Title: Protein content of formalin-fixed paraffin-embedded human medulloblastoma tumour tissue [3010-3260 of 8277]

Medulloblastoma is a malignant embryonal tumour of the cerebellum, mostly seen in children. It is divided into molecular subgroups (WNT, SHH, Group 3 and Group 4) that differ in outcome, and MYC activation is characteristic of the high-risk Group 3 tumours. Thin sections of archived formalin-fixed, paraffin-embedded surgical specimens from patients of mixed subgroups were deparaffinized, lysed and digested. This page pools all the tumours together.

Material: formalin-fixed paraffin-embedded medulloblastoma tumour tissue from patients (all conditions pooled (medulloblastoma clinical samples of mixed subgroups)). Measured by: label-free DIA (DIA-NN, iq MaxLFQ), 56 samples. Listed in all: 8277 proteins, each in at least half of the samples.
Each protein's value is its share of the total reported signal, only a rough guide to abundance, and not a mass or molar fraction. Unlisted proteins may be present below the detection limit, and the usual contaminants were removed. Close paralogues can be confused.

gene	description	abundance (ppm)	detected in
ATXN2	Ataxin-2	46	56/56
SMAD5	Mothers against decapentaplegic homolog 5	46	54/56
SLC25A20	Mitochondrial carnitine/acylcarnitine carrier protein	46	55/56
SPECC1L	Cytospin-A	46	56/56
AUH	Methylglutaconyl-CoA hydratase, mitochondrial	46	56/56
CARS2	Probable cysteine--tRNA ligase, mitochondrial	46	56/56
POLR3C	DNA-directed RNA polymerase III subunit RPC3	46	56/56
ZC3H13	Zinc finger CCCH domain-containing protein 13	46	56/56
EXOC6B	Exocyst complex component 6B	46	56/56
PDLIM7	PDZ and LIM domain protein 7	46	56/56
LRBA	Lipopolysaccharide-responsive and beige-like anchor protein	46	56/56
ME3	NADP-dependent malic enzyme, mitochondrial	46	55/56
CPOX	Oxygen-dependent coproporphyrinogen-III oxidase, mitochondrial	46	56/56
PDHX	Pyruvate dehydrogenase protein X component, mitochondrial	46	56/56
CCDC88A	Girdin	46	56/56
HECW2	E3 ubiquitin-protein ligase HECW2	46	56/56
NCAM2	Neural cell adhesion molecule 2	46	45/56
C11orf54	Ester hydrolase C11orf54	46	55/56
IPO4	Importin-4	46	56/56
MOCS3	Adenylyltransferase and sulfurtransferase MOCS3	46	56/56
UBE2S	Ubiquitin-conjugating enzyme E2 S	46	56/56
Mgu	Uroporphyrinogen-III synthase	46	56/56
TGFBRAP1	Transforming growth factor-beta receptor-associated protein 1	46	56/56
METTL26	Methyltransferase-like 26	46	56/56
ADO	2-aminoethanethiol dioxygenase	45	56/56
SLC27A1	Long-chain fatty acid transport protein 1	45	56/56
MMAB	Corrinoid adenosyltransferase MMAB	45	56/56
PSME3	Proteasome activator complex subunit 3	45	54/56
NUDCD1	NudC domain-containing protein 1	45	56/56
FAHD2A	Oxaloacetate tautomerase FAHD2A, mitochondrial	45	56/56
EIF3J	Eukaryotic translation initiation factor 3 subunit J	45	56/56
NDUFB5	NADH dehydrogenase [ubiquinone] 1 beta subcomplex subunit 5, mitochondrial	45	56/56
SRPRB	Signal recognition particle receptor subunit beta	45	55/56
CHGA	Chromogranin-A	45	54/56
GALNT1	Polypeptide N-acetylgalactosaminyltransferase 1	45	54/56
H6PD	GDH/6PGL endoplasmic bifunctional protein	45	55/56
LSM14B	Protein LSM14 homolog B	45	56/56
SESTD1	SEC14 domain and spectrin repeat-containing protein 1	45	55/56
PAN2	PAN2-PAN3 deadenylation complex catalytic subunit PAN2	45	56/56
MYL6B	Myosin light chain 6B	45	56/56
UCHL3	Ubiquitin carboxyl-terminal hydrolase isozyme L3	45	55/56
RRP1B	Ribosomal RNA processing protein 1 homolog B	45	56/56
CTTNBP2NL	CTTNBP2 N-terminal-like protein	45	56/56
PDPR	Pyruvate dehydrogenase phosphatase regulatory subunit, mitochondrial	45	56/56
CWF19L1	CWF19-like protein 1	45	56/56
NLRX1	NLR family member X1	45	56/56
DDX54	ATP-dependent RNA helicase DDX54	45	56/56
PREB	Guanine nucleotide-exchange factor SEC12	45	56/56
AIMP2	Aminoacyl tRNA synthase complex-interacting multifunctional protein 2	45	56/56
RP2	Protein XRP2	45	56/56
FOCAD	Focadhesin	45	56/56
EFL1	Elongation factor-like GTPase 1	45	55/56
KIF1B	Kinesin-like protein KIF1B	45	56/56
RBM6	RNA-binding protein 6	45	56/56
GNB2	Guanine nucleotide-binding protein G(I)/G(S)/G(T) subunit beta-2	45	39/56
KANK2	KN motif and ankyrin repeat domain-containing protein 2	45	55/56
SMG8	Nonsense-mediated mRNA decay factor SMG8	45	56/56
HIP1	Huntingtin-interacting protein 1	45	56/56
POLR3A	DNA-directed RNA polymerase III subunit RPC1	45	56/56
BCL2L1	Bcl-2-like protein 1	45	55/56
NFU1	NFU1 iron-sulfur cluster scaffold homolog, mitochondrial	45	40/56
PLXNA2	Plexin-A2	45	48/56
PSME4	Proteasome activator complex subunit 4	45	56/56
NGLY1	Peptide-N(4)-(N-acetyl-beta-glucosaminyl)asparagine amidase	45	56/56
COL15A1	Collagen alpha-1(XV) chain	45	52/56
NELFE	Negative elongation factor E	45	52/56
MPRIP	Myosin phosphatase Rho-interacting protein	45	56/56
TSR1	Pre-rRNA-processing protein TSR1 homolog	45	56/56
TBP/TBPL2	TATA-box-binding protein	45	55/56
COMMD3	COMM domain-containing protein 3	45	56/56
KPNA5/KPNA6/KPNA1	Importin subunit alpha-6	45	39/56
RPL36A/RPL36AL	Large ribosomal subunit protein eL42	45	56/56
S100A11	Protein S100-A11	45	56/56
DUSP12	Dual specificity protein phosphatase 12	45	55/56
GPD1	Glycerol-3-phosphate dehydrogenase [NAD(+)], cytoplasmic	45	50/56
PPP2R5B	Serine/threonine-protein phosphatase 2A 56 kDa regulatory subunit beta isoform	45	55/56
WDR91	WD repeat-containing protein 91	45	56/56
ELAC2	Zinc phosphodiesterase ELAC protein 2	45	56/56
ARSB	Arylsulfatase B	45	56/56
CHN2	Beta-chimaerin	45	46/56
EML6	Echinoderm microtubule-associated protein-like 6	44	32/56
IQGAP2	Ras GTPase-activating-like protein IQGAP2	44	55/56
SOD3	Extracellular superoxide dismutase [Cu-Zn]	44	52/56
IGHG3	Immunoglobulin heavy constant gamma 3	44	55/56
EVL	Ena/VASP-like protein	44	56/56
MARK3	MAP/microtubule affinity-regulating kinase 3	44	56/56
PRTFDC1	Phosphoribosyltransferase domain-containing protein 1	44	52/56
LMCD1	LIM and cysteine-rich domains protein 1	44	54/56
IDH3G	Isocitrate dehydrogenase [NAD] subunit gamma, mitochondrial	44	55/56
CTNND2	Catenin delta-2	44	56/56
FUNDC2	FUN14 domain-containing protein 2	44	56/56
NOP9	Nucleolar protein 9	44	56/56
TMEM205	Transmembrane protein 205	44	45/56
SPTLC1	Serine palmitoyltransferase 1	44	56/56
TIMM10	Mitochondrial import inner membrane translocase subunit Tim10	44	55/56
KMT2A	Histone-lysine N-methyltransferase 2A	44	56/56
SH3BGRL2	SH3 domain-binding glutamic acid-rich-like protein 2	44	56/56
BDH1	D-beta-hydroxybutyrate dehydrogenase, mitochondrial	44	56/56
SLC12A2	Solute carrier family 12 member 2	44	56/56
RAB4B	Ras-related protein Rab-4B	44	56/56
ENTPD1	Ectonucleoside triphosphate diphosphohydrolase 1	44	39/56
ZC3H4	Zinc finger CCCH domain-containing protein 4	44	56/56
INPP5F	Phosphatidylinositide phosphatase SAC2	44	56/56
VPS28	Vacuolar protein sorting-associated protein 28 homolog	44	56/56
CRYZL1	Quinone oxidoreductase-like protein 1	44	56/56
SETD1A	Histone-lysine N-methyltransferase SETD1A	44	56/56
ZMYM4	Zinc finger MYM-type protein 4	44	56/56
OCIAD2	OCIA domain-containing protein 2	44	55/56
GMEB2	Glucocorticoid modulatory element-binding protein 2	44	56/56
CUX1	Homeobox protein cut-like 1	44	56/56
SORT1	Sortilin	44	56/56
BMS1	Ribosome biogenesis protein BMS1 homolog	44	56/56
GGPS1	Geranylgeranyl pyrophosphate synthase	44	56/56
CAMKK2	Calcium/calmodulin-dependent protein kinase kinase 2	44	55/56
TM9SF2	Transmembrane 9 superfamily member 2	44	56/56
PLEKHA5	Pleckstrin homology domain-containing family A member 5	44	56/56
MRPS17	Small ribosomal subunit protein uS17m	44	55/56
TUSC2	Tumor suppressor candidate 2	44	55/56
TMX2	Thioredoxin-related transmembrane protein 2	44	40/56
GABBR1	Gamma-aminobutyric acid type B receptor subunit 1	44	43/56
BYSL	Bystin	44	56/56
DHRSX	Polyprenol dehydrogenase	44	46/56
GRWD1	Glutamate-rich WD repeat-containing protein 1	44	56/56
PPP4R3A	Serine/threonine-protein phosphatase 4 regulatory subunit 3A	44	56/56
RAP1BL/RAP1B	Ras-related protein Rap-1b-like protein	44	40/56
SUN1	SUN domain-containing protein 1	44	56/56
AAK1	AP2-associated protein kinase 1	44	56/56
PLS3	Plastin-3	43	56/56
DAP	Death-associated protein 1	43	54/56
DDB2	DNA damage-binding protein 2	43	56/56
SNX18	Sorting nexin-18	43	56/56
DNAL4	Dynein axonemal light chain 4	43	45/56
KALRN	Kalirin	43	56/56
FAM91A1	Protein FAM91A1	43	56/56
FRYL	Protein furry homolog-like	43	56/56
CHL1	Neural cell adhesion molecule L1-like protein	43	49/56
PAAF1	Proteasomal ATPase-associated factor 1	43	56/56
MARK2	Serine/threonine-protein kinase MARK2	43	56/56
SCAMP3	Secretory carrier-associated membrane protein 3	43	56/56
FKBP5	Peptidyl-prolyl cis-trans isomerase FKBP5	43	56/56
KIFBP	KIF-binding protein	43	56/56
DTX3	Probable E3 ubiquitin-protein ligase DTX3	43	55/56
ORC2	Origin recognition complex subunit 2	43	56/56
MMS19	MMS19 nucleotide excision repair protein homolog	43	56/56
EMILIN3	EMILIN-3	43	50/56
SCAI	Protein SCAI	43	56/56
ISOC2	Isochorismatase domain-containing protein 2	43	56/56
CNTFR	Ciliary neurotrophic factor receptor subunit alpha	43	56/56
GOLT1B	Vesicle transport protein GOT1B	43	53/56
CUL4A	Cullin-4A	43	56/56
RPP30	Ribonuclease P protein subunit p30	43	56/56
ZNF22	Zinc finger protein 22	43	56/56
SEC23B	Protein transport protein Sec23B	43	56/56
SUPV3L1	ATP-dependent RNA helicase SUPV3L1, mitochondrial	43	56/56
NRDC	Nardilysin	43	56/56
PYGL	Glycogen phosphorylase, liver form	43	55/56
COMMD2	COMM domain-containing protein 2	43	56/56
AFAP1	Actin filament-associated protein 1	43	56/56
CCDC9	Coiled-coil domain-containing protein 9	43	56/56
SGSH	N-sulphoglucosamine sulphohydrolase	43	56/56
SNAPIN	SNARE-associated protein Snapin	43	40/56
KIDINS220	Kinase D-interacting substrate of 220 kDa	43	56/56
AKAP8L	A-kinase anchor protein 8-like	43	56/56
SERPINA4	Kallistatin	43	56/56
SCYL2	SCY1-like protein 2	43	56/56
GIMAP4	GTPase IMAP family member 4	43	54/56
DCAF1	DDB1- and CUL4-associated factor 1	43	56/56
CLCC1	Chloride channel CLIC-like protein 1	43	56/56
LHPP	Phospholysine phosphohistidine inorganic pyrophosphate phosphatase	43	55/56
ERMP1	Endoplasmic reticulum metallopeptidase 1	43	56/56
BROX	BRO1 domain-containing protein BROX	43	55/56
RPS27	Small ribosomal subunit protein eS27	43	56/56
CAMSAP1	Calmodulin-regulated spectrin-associated protein 1	43	56/56
ALG9	Alpha-1,2-mannosyltransferase ALG9	43	56/56
CPNE2	Copine-2	43	56/56
TASOR2	Protein TASOR 2	43	54/56
ATP8A1	Phospholipid-transporting ATPase IA	43	56/56
PTP4A1	Protein tyrosine phosphatase type IVA 1	43	54/56
ELP2	Elongator complex protein 2	43	56/56
TRIM24	Transcription intermediary factor 1-alpha	43	56/56
TNR	Tenascin-R	43	47/56
DHTKD1	2-oxoadipate dehydrogenase complex component E1	43	55/56
HLTF	Helicase-like transcription factor	43	56/56
PRRC2B	Protein PRRC2B	43	56/56
RFX1	MHC class II regulatory factor RFX1	43	56/56
COMMD9	COMM domain-containing protein 9	43	56/56
PPP6C	Serine/threonine-protein phosphatase 6 catalytic subunit	43	56/56
GNB4	Guanine nucleotide-binding protein subunit beta-4	43	55/56
ANKHD1	Ankyrin repeat and KH domain-containing protein 1	43	56/56
GSE1	Genetic suppressor element 1	43	55/56
ATG3	Ubiquitin-like-conjugating enzyme ATG3	42	46/56
NDRG4	Protein NDRG4	42	51/56
WASF1	Actin-binding protein WASF1	42	54/56
LRG1	Leucine-rich alpha-2-glycoprotein	42	54/56
MRPL58	Large ribosomal subunit protein mL62	42	55/56
RDH13	Retinol dehydrogenase 13	42	56/56
PLPPR4	Phospholipid phosphatase-related protein type 4	42	46/56
EARS2	Nondiscriminating glutamyl-tRNA synthetase EARS2, mitochondrial	42	55/56
NUCB2	Nucleobindin-2	42	56/56
HVCN1	Voltage-gated hydrogen channel 1	42	49/56
DAG1	Dystroglycan 1	42	56/56
IGHA2	Immunoglobulin heavy constant alpha 2	42	36/56
DAP3	Small ribosomal subunit protein mS29	42	56/56
TRAPPC5	Trafficking protein particle complex subunit 5	42	56/56
ACAP2	Arf-GAP with coiled-coil, ANK repeat and PH domain-containing protein 2	42	56/56
ARSA	Arylsulfatase A	42	54/56
DGUOK	Deoxyguanosine kinase, mitochondrial	42	55/56
NRM	Nurim	42	56/56
CAMLG	Guided entry of tail-anchored proteins factor CAMLG	42	56/56
PTDSS2	Phosphatidylserine synthase 2	42	55/56
DERA	Deoxyribose-phosphate aldolase	42	56/56
PRKAG1	5'-AMP-activated protein kinase subunit gamma-1	42	56/56
ASCC2	Activating signal cointegrator 1 complex subunit 2	42	56/56
C1S	Complement C1s subcomponent	42	55/56
USP11	Ubiquitin carboxyl-terminal hydrolase 11	42	56/56
CNTNAP1	Contactin-associated protein 1	42	56/56
MRPL47	Large ribosomal subunit protein uL29m	42	56/56
MRPS25	Small ribosomal subunit protein mS25	42	56/56
TLE1	Transducin-like enhancer protein 1	42	54/56
USP24	Ubiquitin carboxyl-terminal hydrolase 24	42	56/56
AP3B1	AP-3 complex subunit beta-1	42	56/56
ARL15	ADP-ribosylation factor-like protein 15	42	40/56
CAMSAP3	Calmodulin-regulated spectrin-associated protein 3	42	46/56
VPS8	Vacuolar protein sorting-associated protein 8 homolog	42	56/56
EED	Polycomb protein EED	42	55/56
CHGB	Secretogranin-1	42	55/56
NUP62	Nuclear pore glycoprotein p62	42	45/56
NAA25	N-alpha-acetyltransferase 25, NatB auxiliary subunit	42	56/56
JAM3	Junctional adhesion molecule C	42	41/56
PPM1E	Protein phosphatase 1E	42	53/56
AGAP1	Arf-GAP with GTPase, ANK repeat and PH domain-containing protein 1	42	56/56
TBC1D15	TBC1 domain family member 15	42	56/56
ZSCAN18	Zinc finger and SCAN domain-containing protein 18	42	56/56
SNX15	Sorting nexin-15	42	55/56
WASF3	Actin-binding protein WASF3	42	56/56
ZNF768	Zinc finger protein 768	42	56/56
TYMS	Thymidylate synthase	42	54/56
YOD1	Ubiquitin thioesterase OTU1	42	56/56
MED18	Mediator of RNA polymerase II transcription subunit 18	42	56/56
RB1	Retinoblastoma-associated protein	42	56/56
NFS1	Cysteine desulfurase	42	56/56
RSF1	Remodeling and spacing factor 1	42	56/56
PEX5L	PEX5-related protein	42	44/56
GALNT2	Polypeptide N-acetylgalactosaminyltransferase 2	42	56/56
DMAP1	DNA methyltransferase 1-associated protein 1	42	56/56
MRPL1	Large ribosomal subunit protein uL1m	41	56/56
PTGES2	Prostaglandin E synthase 2	41	56/56
CELSR3	Cadherin EGF LAG seven-pass G-type receptor 3	41	54/56
MAP2K4	Dual specificity mitogen-activated protein kinase kinase 4	41	56/56
AKR1C3	Aldo-keto reductase family 1 member C3	41	44/56
PNPLA6	Patatin-like phospholipase domain-containing protein 6	41	56/56